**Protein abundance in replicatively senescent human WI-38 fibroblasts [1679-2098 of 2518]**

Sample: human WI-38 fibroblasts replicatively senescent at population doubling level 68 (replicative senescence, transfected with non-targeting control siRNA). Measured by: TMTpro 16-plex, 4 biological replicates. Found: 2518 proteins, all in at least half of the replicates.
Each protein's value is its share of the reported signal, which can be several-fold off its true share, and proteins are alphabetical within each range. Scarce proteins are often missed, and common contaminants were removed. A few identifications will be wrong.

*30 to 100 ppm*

| Symbol | Protein id |
| --- | --- |
| ABCF2 | Q9UG63 |
| ACAT2 | Q9BWD1 |
| ADISSP | Q9GZN8 |
| ADRM1 | Q16186 |
| ADSL | P30566 |
| ALDH6A1 | Q02252 |
| ALG1 | Q9BT22 |
| AMPD2 | Q01433 |
| ANO10 | Q9NW15 |
| APP | P05067 |
| ARHGEF7 | Q14155 |
| ASCC3 | Q8N3C0 |
| ATP6V1D | Q9Y5K8 |
| ATP6V1H | Q9UI12 |
| ATXN10 | Q9UBB4 |
| AZGP1 | P25311 |
| B4GAT1 | O43505 |
| BCAP29 | Q9UHQ4 |
| BSDC1 | Q9NW68 |
| BTF3L4 | Q96K17 |
| CAVIN4 | Q5BKX8 |
| CDH6 | P55285 |
| CFAP20 | Q9Y6A4 |
| CFI | P05156 |
| CHID1 | Q9BWS9 |
| CHMP3 | Q9Y3E7 |
| CHMP4B | Q9H444 |
| CIAPIN1 | Q6FI81 |
| CKAP5 | Q14008 |
| CLPTM1 | O96005 |
| CLPTM1L | Q96KA5 |
| CNOT1 | A5YKK6 |
| CNPY2 | Q9Y2B0 |
| CNPY3 | Q9BT09 |
| CNRIP1 | Q96F85 |
| COL4A2 | P08572 |
| CPA4 | Q9UI42 |
| CTBS | Q01459 |
| CUL3 | Q13618 |
| CUL5 | Q93034 |
| CYBRD1 | Q53TN4 |
| CZIB | Q9NWV4 |
| DAZAP1 | Q96EP5 |
| DDX23 | Q9BUQ8 |
| DEGS1 | O15121 |
| DERL1 | Q9BUN8 |
| DHRS4 | Q9BTZ2 |
| DIAPH1 | O60610 |
| DNAJB6 | O75190 |
| DOCK7 | Q96N67 |
| EDC4 | Q6P2E9 |
| EIF2B1 | Q14232 |
| ELOB | Q15370 |
| ELOC | Q15369 |
| EMC2 | Q15006 |
| EML2 | O95834 |
| EXOC2 | Q96KP1 |
| EXOC4 | Q96A65 |
| FAM162A | Q96A26 |
| FAT1 | Q14517 |
| FNTA | P49354 |
| FUS | P35637 |
| GALM | Q96C23 |
| GIGYF2 | Q6Y7W6 |
| GMPPA | Q96IJ6 |
| GOLT1B | Q9Y3E0 |
| GRPEL1 | Q9HAV7 |
| H1-3 | P16402 |
| H3C15 | Q71DI3 |
| HDGF | P51858 |
| HLA-B | P01889 |
| HMOX1 | P09601 |
| HSPB7 | Q9UBY9 |
| HUWE1 | Q7Z6Z7 |
| IDH3A | P50213 |
| KDELR1 | P24390 |
| KLKB1 | P03952 |
| KPNA1 | P52294 |
| LAMA4 | Q16363 |
| LAMTOR2 | Q9Y2Q5 |
| LAMTOR4 | Q0VGL1 |
| LEMD2 | Q8NC56 |
| LOX | P28300 |
| LPCAT3 | Q6P1A2 |
| LUC7L3 | O95232 |
| MAGT1 | Q9H0U3 |
| MCU | Q8NE86 |
| MGAT1 | P26572 |
| MRPL2 | Q5T653 |
| MTHFD2 | P13995 |
| MVD | P53602 |
| MYD88 | Q99836 |
| NAA10 | P41227 |
| NAT10 | Q9H0A0 |
| NAXE | Q8NCW5 |
| NDUFA10 | O95299 |
| NEK7 | Q8TDX7 |
| NFKB2 | Q00653 |
| NOLC1 | Q14978 |
| NT5DC1 | Q5TFE4 |
| NUP62 | P37198 |
| OAS2 | P29728 |
| OGN | P20774 |
| P3H4 | Q92791 |
| PC | P11498 |
| PCK2 | Q16822 |
| PDGFRB | P09619 |
| PI4K2A | Q9BTU6 |
| PIEZO1 | Q92508 |
| PIGT | Q969N2 |
| PLCD1 | P51178 |
| PLEK | P08567 |
| PLIN2 | Q99541 |
| PLSCR3 | Q9NRY6 |
| PPID | Q08752 |
| PPIH | O43447 |
| PPIL4 | Q8WUA2 |
| PPP1CC | P36873 |
| PSMB9 | P28065 |
| PURB | Q96QR8 |
| QDPR | P09417 |
| RAB21 | Q9UL25 |
| RAB35 | Q15286 |
| RAB3A | P20336 |
| RAB5A | P20339 |
| RABGAP1 | Q9Y3P9 |
| RANBP2 | P49792 |
| RBM12 | Q9NTZ6 |
| RCC1 | P18754 |
| RHOB | P62745 |
| RIPK1 | Q13546 |
| RPL29 | P47914 |
| RPS20 | P60866 |
| RPS27 | P42677 |
| RUSF1 | Q96GQ5 |
| S100A13 | Q99584 |
| SAR1B | Q9Y6B6 |
| SART1 | O43290 |
| SERPINB8 | P50452 |
| SF3B4 | Q15427 |
| SGTB | Q96EQ0 |
| SH3KBP1 | Q96B97 |
| SHFL | Q9NUL5 |
| SKP1 | P63208 |
| SLC17A5 | Q9NRA2 |
| SLC44A2 | Q8IWA5 |
| SLC7A5 | Q01650 |
| SMARCC2 | Q8TAQ2 |
| SMURF2 | Q9HAU4 |
| SNRPD1 | P62314 |
| SNRPD3 | P62318 |
| SNRPG | P62308 |
| SPATS2L | Q9NUQ6 |
| SPON1 | Q9HCB6 |
| SSRP1 | Q08945 |
| STAT2 | P52630 |
| STING1 | Q86WV6 |
| STK39 | Q9UEW8 |
| STRN3 | Q13033 |
| STXBP3 | O00186 |
| SUMF2 | Q8NBJ7 |
| SUPT5H | O00267 |
| SYAP1 | Q96A49 |
| SYNE1 | Q8NF91 |
| SYNM | O15061 |
| TCERG1 | O14776 |
| TIAL1 | Q01085 |
| TMED3 | Q9Y3Q3 |
| TMED4 | Q7Z7H5 |
| TMEM165 | Q9HC07 |
| TMEM205 | Q6UW68 |
| TMEM214 | Q6NUQ4 |
| TMEM230 | Q96A57 |
| TNS3 | Q68CZ2 |
| TOM1L2 | Q6ZVM7 |
| TP53I11 | O14683 |
| TRADD | Q15628 |
| TSNAX | Q99598 |
| U2SURP | O15042 |
| UBA7 | P41226 |
| UFL1 | O94874 |
| USP15 | Q9Y4E8 |
| VAMP3 | Q15836 |
| VAPB | O95292 |
| VCAM1 | P19320 |
| WBP2 | Q969T9 |
| ZNF415 | Q09FC8 |
| ZRANB2 | O95218 |

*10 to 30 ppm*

| Symbol | Accession |
| --- | --- |
| AAK1 | Q2M2I8 |
| ABI1 | Q8IZP0 |
| ABR | Q12979 |
| ACOT1 | Q86TX2 |
| ACTA2 | P62736 |
| ACTR10 | Q9NZ32 |
| AGO2 | Q9UKV8 |
| AKR1B15 | C9JRZ8 |
| AMPD3 | Q01432 |
| AP2A2 | O94973 |
| ARHGEF12 | Q9NZN5 |
| ARMT1 | Q9H993 |
| ASAP1 | Q9ULH1 |
| ATP13A3 | Q9H7F0 |
| ATXN2L | Q8WWM7 |
| BASP1 | P80723 |
| BCAR1 | P56945 |
| BHMT | Q93088 |
| BICD2 | Q8TD16 |
| BIN1 | O00499 |
| BRIX1 | Q8TDN6 |
| CAMK2G | Q13555 |
| CANT1 | Q8WVQ1 |
| CARS2 | Q9HA77 |
| CBFB | Q13951 |
| CCAR2 | Q8N163 |
| CDH13 | P55290 |
| CDK2 | P24941 |
| CDK5RAP3 | Q96JB5 |
| CISD1 | Q9NZ45 |
| CLCC1 | Q96S66 |
| CLEC11A | Q9Y240 |
| COPS7A | Q9UBW8 |
| COPZ1 | P61923 |
| CORO2B | Q9UQ03 |
| CPSF6 | Q16630 |
| CPT1A | P50416 |
| CSNK2B | P67870 |
| DAGLB | Q8NCG7 |
| DDRGK1 | Q96HY6 |
| DDX27 | Q96GQ7 |
| DHRS1 | Q96LJ7 |
| DNAJB4 | Q9UDY4 |
| DNAJC5 | Q9H3Z4 |
| DNPH1 | O43598 |
| DPP9 | Q86TI2 |
| DRG1 | Q9Y295 |
| ECHDC1 | Q9NTX5 |
| ECI1 | P42126 |
| EDIL3 | O43854 |
| EFL1 | Q7Z2Z2 |
| EIF4E2 | O60573 |
| EIF4H | Q15056 |
| EMC8 | O43402 |
| ENOPH1 | Q9UHY7 |
| EOGT | Q5NDL2 |
| ERGIC3 | Q9Y282 |
| ETFDH | Q16134 |
| EXOC1 | Q9NV70 |
| EXOC5 | O00471 |
| FAHD2A | Q96GK7 |
| FBLIM1 | Q8WUP2 |
| FILIP1L | Q4L180 |
| FMR1 | Q06787 |
| FXR2 | P51116 |
| GAK | O14976 |
| GAPVD1 | Q14C86 |
| GBP2 | P32456 |
| GLO1 | Q04760 |
| GMDS | O60547 |
| GMPPB | Q9Y5P6 |
| GMPR | P36959 |
| GMPR2 | Q9P2T1 |
| GNAO1 | P09471 |
| GNE | Q9Y223 |
| GPAA1 | O43292 |
| GPR89B | P0CG08 |
| GRB2 | P62993 |
| GSK3B | P49841 |
| GTPBP1 | O00178 |
| HBS1L | Q9Y450 |
| HDAC2 | Q92769 |
| HDGFL2 | Q7Z4V5 |
| HEBP2 | Q9Y5Z4 |
| HIBADH | P31937 |
| HIP1R | O75146 |
| HOOK3 | Q86VS8 |
| HPRT1 | P00492 |
| IDE | P14735 |
| IFI35 | P80217 |
| IFT25 | Q9Y547 |
| IFT27 | Q9BW83 |
| ILVBL | A1L0T0 |
| INPP1 | P49441 |
| INPPL1 | O15357 |
| ISOC1 | Q96CN7 |
| IST1 | P53990 |
| JAGN1 | Q8N5M9 |
| KDELR3 | O43731 |
| KLC2 | Q9H0B6 |
| KPNA3 | O00505 |
| LPCAT1 | Q8NF37 |
| LRRC17 | Q8N6Y2 |
| LRSAM1 | Q6UWE0 |
| MANF | P55145 |
| MAP2 | P11137 |
| METAP1 | P53582 |
| MICALL2 | Q8IY33 |
| MRPL4 | Q9BYD3 |
| MRPS31 | Q92665 |
| MTA2 | O94776 |
| MTREX | P42285 |
| MX2 | P20592 |
| MYO1E | Q12965 |
| MYO9B | Q13459 |
| NAGLU | P54802 |
| NAPG | Q99747 |
| NASP | P49321 |
| NAXD | Q8IW45 |
| NCBP1 | Q09161 |
| NCK1 | P16333 |
| NDRG3 | Q9UGV2 |
| NDUFA6 | P56556 |
| NDUFB11 | Q9NX14 |
| NEDD8 | Q15843 |
| NLN | Q9BYT8 |
| NOP56 | O00567 |
| NRP2 | O60462 |
| NUCB1 | Q02818 |
| NUDCD3 | Q8IVD9 |
| NUFIP2 | Q7Z417 |
| NUP205 | Q92621 |
| NXF1 | Q9UBU9 |
| OAS3 | Q9Y6K5 |
| OGFR | Q9NZT2 |
| OSBPL1A | Q9BXW6 |
| PBDC1 | Q9BVG4 |
| PCYT2 | Q99447 |
| PDCL3 | Q9H2J4 |
| PELO | Q9BRX2 |
| PES1 | O00541 |
| PEX11B | O96011 |
| PLS1 | Q14651 |
| PNN | Q9H307 |
| PNPLA6 | Q8IY17 |
| PNPO | Q9NVS9 |
| PON2 | Q15165 |
| PPA2 | Q9H2U2 |
| PPCS | Q9HAB8 |
| PPM1G | O15355 |
| PPP1R9B | Q96SB3 |
| PPP2R5D | Q14738 |
| PPP6R3 | Q5H9R7 |
| PPT1 | P50897 |
| PRAF2 | O60831 |
| PRKAG1 | P54619 |
| PRKRA | O75569 |
| PTGES2 | Q9H7Z7 |
| PTPN12 | Q05209 |
| PUDP | Q08623 |
| RAB23 | Q9ULC3 |
| RAB34 | Q9BZG1 |
| RAB3GAP1 | Q15042 |
| RAB3GAP2 | Q9H2M9 |
| RAB4A | P20338 |
| RABEP1 | Q15276 |
| RABEP2 | Q9H5N1 |
| RANBP3 | Q9H6Z4 |
| RASA1 | P20936 |
| RETREG3 | Q86VR2 |
| RILPL1 | Q5EBL4 |
| ROCK1 | Q13464 |
| RPA1 | P27694 |
| RPE | Q96AT9 |
| RPL35 | P42766 |
| RRP1 | P56182 |
| S100A16 | Q96FQ6 |
| S100A8 | P05109 |
| SAMM50 | Q9Y512 |
| SCAMP1 | O15126 |
| SCAMP2 | O15127 |
| SCCPDH | Q8NBX0 |
| SDF2L1 | Q9HCN8 |
| SEC16A | O15027 |
| SERPINB9 | P50453 |
| SETD3 | Q86TU7 |
| SF1 | Q15637 |
| SF3A2 | Q15428 |
| SF3B1 | O75533 |
| SH2D4A | Q9H788 |
| SIRPB1 | Q5TFQ8 |
| SLC16A1 | P53985 |
| SLC25A20 | O43772 |
| SLC30A7 | Q8NEW0 |
| SLC35B2 | Q8TB61 |
| SLTM | Q9NWH9 |
| SNRPB2 | P08579 |
| SNRPE | P62304 |
| SNX27 | Q96L92 |
| SON | P18583 |
| SORBS3 | O60504 |
| SPECC1L | Q69YQ0 |
| SPR | P35270 |
| SRGAP2C | P0DJJ0 |
| STAM2 | O75886 |
| STAT6 | P42226 |
| STIM1 | Q13586 |
| STK24 | Q9Y6E0 |
| STK4 | Q13043 |
| STX18 | Q9P2W9 |
| STX4 | Q12846 |
| SYPL1 | Q16563 |
| TM9SF3 | Q9HD45 |
| TMPO | P42166 |
| TOMM22 | Q9NS69 |
| TOMM34 | Q15785 |
| TOP2B | Q02880 |
| TOR1AIP2 | Q8NFQ8 |
| TP53BP1 | Q12888 |
| TRMT10C | Q7L0Y3 |
| TUBB1 | Q9H4B7 |
| UBE2G1 | P62253 |
| UBE2H | P62256 |
| UBE2L6 | O14933 |
| UBE2Z | Q9H832 |
| USP7 | Q93009 |
| VBP1 | P61758 |
| VCAN | P13611 |
| VPS26C | O14972 |
| WASH4P | A8MWX3 |
| WDR18 | Q9BV38 |
| XRN2 | Q9H0D6 |